# Chlorocebus sabaeus UBXN6 (UBX domain protein 6)

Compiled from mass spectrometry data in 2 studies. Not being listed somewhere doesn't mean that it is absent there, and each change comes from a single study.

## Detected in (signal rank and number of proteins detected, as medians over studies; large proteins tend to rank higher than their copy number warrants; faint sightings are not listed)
Vero E6 cells — #2500 of 4000 (1 study)
Vero E6 cells (Chlorocebus sabaeus with Severe acute respiratory syndrome coronavirus 2) — #2600 of 4300 (1 study)
COS-7 cells — #3700 of 7900 (1 study)